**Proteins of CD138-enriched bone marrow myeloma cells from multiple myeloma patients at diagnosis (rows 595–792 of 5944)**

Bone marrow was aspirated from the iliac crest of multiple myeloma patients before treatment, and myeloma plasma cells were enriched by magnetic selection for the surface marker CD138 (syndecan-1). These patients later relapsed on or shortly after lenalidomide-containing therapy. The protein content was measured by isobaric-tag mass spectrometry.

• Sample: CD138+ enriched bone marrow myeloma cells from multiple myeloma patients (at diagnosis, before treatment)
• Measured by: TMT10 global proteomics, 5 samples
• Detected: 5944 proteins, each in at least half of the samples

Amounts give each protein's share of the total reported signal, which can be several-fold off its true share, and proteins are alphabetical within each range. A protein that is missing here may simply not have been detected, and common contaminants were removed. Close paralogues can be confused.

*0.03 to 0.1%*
symbol,protein id,name
ABCE1,P61221,ATP-binding cassette sub-family E member 1
ACAD8,Q9UKU7,"Isobutyryl-CoA dehydrogenase, mitochondrial"
ACBD3,Q9H3P7,Golgi resident protein GCP60
ACIN1,S4R3H4,Apoptotic chromatin condensation inducer 1
ACO1,P21399,Cytoplasmic aconitate hydratase
ACTN1/ACTN2,P12814,Alpha-actinin-1
AFG3L2,Q9Y4W6,Mitochondrial inner membrane m-AAA protease component AFG3L2
AIMP1,Q12904,Aminoacyl tRNA synthase complex-interacting multifunctional protein 1
ALDOC/ALDOB,P09972,Fructose-bisphosphate aldolase C
ANXA3,P12429,Annexin A3
ANXA4,P09525,Annexin A4
ANXA7,P20073,Annexin A7
APEH,P13798,Acylamino-acid-releasing enzyme
ARF3,P61204,ADP-ribosylation factor 3
ARPC5,O15511,Actin-related protein 2/3 complex subunit 5
ASCC3,Q8N3C0,Activating signal cointegrator 1 complex subunit 3
ASS1,P00966,Argininosuccinate synthase
ATG7,O95352,Ubiquitin-like modifier-activating enzyme ATG7
ATL3,Q6DD88,Atlastin-3
ATP5F1C,P36542,"ATP synthase F(1) complex subunit gamma, mitochondrial"
ATP6V1C1,P21283,V-type proton ATPase subunit C 1
ATXN2L,Q8WWM7,Ataxin-2-like protein
AUH,Q13825,"Methylglutaconyl-CoA hydratase, mitochondrial"
BAZ1B,Q9UIG0,Tyrosine-protein kinase BAZ1B
BCLAF1,Q9NYF8,Bcl-2-associated transcription factor 1
BUB3,O43684,Mitotic checkpoint protein BUB3
BZW1,Q7L1Q6,eIF5-mimic protein 2
CAPNS1/CAPNS2,P04632,Calpain small subunit 1
CCAR1,Q8IX12,Cell division cycle and apoptosis regulator protein 1
CCT2,P78371,T-complex protein 1 subunit beta
CDC37,Q16543,Hsp90 co-chaperone Cdc37
CDC73,Q6P1J9,Parafibromin
CHMP4B/CHMP4BP1,Q9H444,Charged multivesicular body protein 4b
CISD2,Q8N5K1,CDGSH iron-sulfur domain-containing protein 2
CLIC1,O00299,Chloride intracellular channel protein 1
CLIP1,P30622,CAP-Gly domain-containing linker protein 1
CLPB,Q9H078,Mitochondrial disaggregase
CLTA,P09496,Clathrin light chain A
CLTB/KIF19,P09497,Clathrin light chain B
COTL1,Q14019,Coactosin-like protein
COX5B,P10606,"Cytochrome c oxidase subunit 5B, mitochondrial"
COX6C,P09669,Cytochrome c oxidase subunit 6C
CPNE3,O75131,Copine-3
CPSF1,Q10570,Cleavage and polyadenylation specificity factor subunit 1
CRELD2,Q6UXH1,Protein disulfide isomerase CRELD2
CSK,P41240,Tyrosine-protein kinase CSK
CUL5,Q93034,Cullin-5
DARS2,Q6PI48,"Aspartate--tRNA ligase, mitochondrial"
DCTN1,Q14203,Dynactin subunit 1
DIAPH1,O60610,Protein diaphanous homolog 1
DIDO1,Q9BTC0,Death-inducer obliterator 1
DNAJC14,Q6Y2X3,DnaJ homolog subfamily C member 14
DPP3,Q9NY33,Dipeptidyl peptidase 3
DST,Q03001,Dystonin
ECPAS,Q5VYK3,Proteasome adapter and scaffold protein ECM29
EEF1B2,P24534,Elongation factor 1-beta
EIF2A,Q9BY44,Eukaryotic translation initiation factor 2A
EIF3H,O15372,Eukaryotic translation initiation factor 3 subunit H
EIF4A3,P38919,Eukaryotic initiation factor 4A-III
ELAVL1/ELAVL4/ELAVL2,Q15717,ELAV-like protein 1
EML4,Q9HC35,Echinoderm microtubule-associated protein-like 4
ERAP2,Q6P179,Endoplasmic reticulum aminopeptidase 2
ERLEC1,Q96DZ1,Endoplasmic reticulum lectin 1
ESYT1,Q9BSJ8,Extended synaptotagmin-1
F13A1,P00488,Coagulation factor XIII A chain
FAM120A/FAM120A2P,Q9NZB2,Constitutive coactivator of PPAR-gamma-like protein 1
FAM136A,Q96C01,Protein FAM136A
FARSB,Q9NSD9,Phenylalanine--tRNA ligase beta subunit
FDPS,P14324,Farnesyl pyrophosphate synthase
FEN1,P39748,Flap endonuclease 1
FLOT2,Q14254,Flotillin-2
G6PD,P11413,Glucose-6-phosphate 1-dehydrogenase
GBF1,Q92538,Golgi-specific brefeldin A-resistance guanine nucleotide exchange factor 1
GLO1,Q04760,Lactoylglutathione lyase
GMPPB,Q9Y5P6,Mannose-1-phosphate guanylyltransferase catalytic subunit beta
GOLGA5,Q8TBA6,Golgin subfamily A member 5
GPD1L/GPD1,Q8N335,Glycerol-3-phosphate dehydrogenase 1-like protein
GPX1,P07203,Glutathione peroxidase 1
GSTK1,Q9Y2Q3,Glutathione S-transferase kappa 1
GSTO1,P78417,Glutathione S-transferase omega-1
H3C15/H3-4/H3C1/…,Q71DI3,Histone H3.2
HBS1L,Q9Y450,HBS1-like protein
HINT1,P49773,Adenosine 5'-monophosphoramidase HINT1
HK1/HKDC1,P19367,Hexokinase-1
HLA-C,P10321,"HLA class I histocompatibility antigen, C alpha chain"
HM13,Q8TCT9,Signal peptide peptidase
HMGB1/HMGB1P1,P09429,High mobility group protein B1
HP/HPR,P00738,Haptoglobin
IGHG3,P01860,Immunoglobulin heavy constant gamma 3
ILK,Q13418,Scaffold protein ILK
IPO5,O00410,Importin-5
IRAG2,Q12912,"Inositol 1,4,5-triphosphate receptor associated 2"
ITGAM/ITGAD,P11215,Integrin alpha-M
ITGB2,P05107,Integrin beta-2
IVD,P26440,"Isovaleryl-CoA dehydrogenase, mitochondrial"
KARS1,Q15046,Lysine--tRNA ligase
LASP1,Q14847,LIM and SH3 domain protein 1
LRRFIP1,Q32MZ4,Leucine-rich repeat flightless-interacting protein 1
MCM3,P25205,DNA replication licensing factor MCM3
MCM4/MCM8,P33991,DNA replication licensing factor MCM4
MCM5,P33992,DNA replication licensing factor MCM5
ME2,P23368,"NAD-dependent malic enzyme, mitochondrial"
MIA2,Q96PC5,Melanoma inhibitory activity protein 2
MMP9,P14780,Matrix metalloproteinase-9
MMRN1,Q13201,Multimerin-1
MTA2,O94776,Metastasis-associated protein MTA2
MTAP,Q13126,S-methyl-5'-thioadenosine phosphorylase
MTHFD1L,Q6UB35,"Monofunctional C1-tetrahydrofolate synthase, mitochondrial"
MYDGF,Q969H8,Myeloid-derived growth factor
MYL6,P60660,Myosin light polypeptide 6
MYO1D,O94832,Unconventional myosin-Id
MYO6,Q9UM54,Unconventional myosin-VI
NASP,P49321,Nuclear autoantigenic sperm protein
NDUFV1,P49821,"NADH dehydrogenase [ubiquinone] flavoprotein 1, mitochondrial"
NHERF1,O14745,Na(+)/H(+) exchange regulatory cofactor NHE-RF1
NUP98,P52948,Nuclear pore complex protein Nup98-Nup96
PAK2,Q13177,Serine/threonine-protein kinase PAK 2
PCNA,P12004,Proliferating cell nuclear antigen
PDCD4,Q53EL6,Programmed cell death protein 4
PDIA5,Q14554,Protein disulfide-isomerase A5
PECAM1,P16284,Platelet endothelial cell adhesion molecule
PFAS,O15067,Phosphoribosylformylglycinamidine synthase
PGAM1/PGAM2/PGAM4,P18669,Phosphoglycerate mutase 1
PGM2,Q96G03,Phosphopentomutase
PNKP,Q96T60,Bifunctional polynucleotide phosphatase/kinase
PNPT1,Q8TCS8,"Polyribonucleotide nucleotidyltransferase 1, mitochondrial"
POLR2B,P30876,DNA-directed RNA polymerase II subunit RPB2
PPBP,P02775,Platelet basic protein
PPP1R7,Q15435,Protein phosphatase 1 regulatory subunit 7
PPP2R2A,P63151,Serine/threonine-protein phosphatase 2A 55 kDa regulatory subunit B alpha isoform
PRKAR1A,P10644,cAMP-dependent protein kinase type I-alpha regulatory subunit
PRPF19,Q9UMS4,Pre-mRNA-processing factor 19
PSAT1,Q9Y617,Phosphoserine aminotransferase
PSMA3,P25788,Proteasome subunit alpha type-3
PSMA6,P60900,Proteasome subunit alpha type-6
PSMA7/PSMA8,O14818,Proteasome subunit alpha type-7
PSMC3,P17980,26S proteasome regulatory subunit 6A
PSMC4,P43686,26S proteasome regulatory subunit 6B
PSMC6,P62333,26S proteasome regulatory subunit 10B
PSMD4/PIPSL,P55036,26S proteasome non-ATPase regulatory subunit 4
PSPC1,Q8WXF1,Paraspeckle component 1
PYGL,P06737,"Glycogen phosphorylase, liver form"
QARS1,P47897,Glutamine--tRNA ligase
RAB1A,P62820,Ras-related protein Rab-1A
RAB3GAP2,Q9H2M9,Rab3 GTPase-activating protein non-catalytic subunit
RAB6A,P20340,Ras-related protein Rab-6A
ROCK1,Q13464,Rho-associated protein kinase 1
RPL13A/RPL13AP3,P40429,Large ribosomal subunit protein uL13
RPL15,P61313,Large ribosomal subunit protein eL15
RPL32,P62910,Large ribosomal subunit protein eL32
RPL8,P62917,Large ribosomal subunit protein uL2
RPS17,P08708,Small ribosomal subunit protein eS17
RPS23,P62266,Small ribosomal subunit protein uS12
RPS26P11/RPS26,Q5JNZ5,Putative ribosomal protein eS26-like
RPSA,P08865,Small ribosomal subunit protein uS2
RTF1,Q92541,RNA polymerase-associated protein RTF1 homolog
S100A6,P06703,Protein S100-A6
SARS1,P49591,"Serine--tRNA ligase, cytoplasmic"
SCFD1,Q8WVM8,Sec1 family domain-containing protein 1
SCRN1,Q12765,Secernin-1
SEC23IP,Q9Y6Y8,SEC23-interacting protein
SEC63,Q9UGP8,Translocation protein SEC63 homolog
SH3KBP1,Q96B97,SH3 domain-containing kinase-binding protein 1
SKP1,P63208,S-phase kinase-associated protein 1
SLC25A11,Q02978,Mitochondrial 2-oxoglutarate/malate carrier protein
SLC25A3,Q00325,Solute carrier family 25 member 3
SLTM,Q9NWH9,SAFB-like transcription modulator
SMARCA4,P51532,SWI/SNF-related matrix-associated actin-dependent regulator of chromatin subfamily A member 4
SMC2,O95347,Structural maintenance of chromosomes protein 2
SMU1,Q2TAY7,WD40 repeat-containing protein SMU1
SNRNP70,P08621,U1 small nuclear ribonucleoprotein 70 kDa
SNX5,Q9Y5X3,Sorting nexin-5
SRP14,P37108,Signal recognition particle 14 kDa protein
SRP68,Q9UHB9,Signal recognition particle subunit SRP68
SRSF4,Q08170,Serine/arginine-rich splicing factor 4
STK24,Q9Y6E0,Serine/threonine-protein kinase 24
SYK/ANKK1,P43405,Tyrosine-protein kinase SYK
TAPBP,O15533,Tapasin
TCEA1/TCEA2,P23193,Transcription elongation factor A protein 1
TFAM,Q00059,"Transcription factor A, mitochondrial"
TFG,Q92734,Protein TFG
THOP1,P52888,Thimet oligopeptidase
THUMPD1,Q9NXG2,THUMP domain-containing protein 1
TMED10,P49755,Transmembrane emp24 domain-containing protein 10
TPD52,P55327,Tumor protein D52
TXN,P10599,Thioredoxin
U2SURP,O15042,U2 snRNP-associated SURP motif-containing protein
UBA6,A0AVT1,Ubiquitin-like modifier-activating enzyme 6
UBTF,P17480,Nucleolar transcription factor 1
UNC45A,Q9H3U1,Protein unc-45 homolog A
USP9X/USP9Y,Q93008,Ubiquitin carboxyl-terminal hydrolase 9X
VAPA,Q9P0L0,Vesicle-associated membrane protein-associated protein A
VDAC2,P45880,Non-selective voltage-gated ion channel VDAC2
VWA8,A3KMH1,von Willebrand factor A domain-containing protein 8
VWF,P04275,von Willebrand factor
YBX1/YBX2,P67809,Y-box-binding protein 1
ZC3HAV1,Q7Z2W4,Zinc finger CCCH-type antiviral protein 1
ZNF638,Q14966,Zinc finger protein 638